Metabolites identified in unstimulated human MAIT cells after 16 hours in culture

Mucosal-associated invariant T (MAIT) cells are innate-like T cells that recognise microbial vitamin B2 metabolites presented by MR1. They can be activated through their T cell receptor or by cytokines such as IL-12 and IL-18. Primary human MAIT cells, identified as CD161+ and TCR Vα7.2+, were kept unstimulated for 16 hours as a resting control. Metabolites were then extracted from the living cells and identified by reversed-phase LC-MS/MS in positive mode.

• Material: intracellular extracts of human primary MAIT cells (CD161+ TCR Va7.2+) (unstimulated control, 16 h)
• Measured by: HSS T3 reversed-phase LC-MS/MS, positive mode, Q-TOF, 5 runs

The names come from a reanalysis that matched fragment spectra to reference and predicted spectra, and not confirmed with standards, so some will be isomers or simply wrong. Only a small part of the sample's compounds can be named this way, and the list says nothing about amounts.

| name | runs seen in |
| --- | --- |
| Glycerophosphocholine | 5/5 |
| Spermidine | 3/5 |

Glycerophosphocholine, a product of phosphatidylcholine turnover that also acts as an osmolyte, was matched in every run. Spermidine is a polyamine that T cells need for growth and proliferation. Library matching recovers only a handful of compounds, so many common metabolites are missing from this list.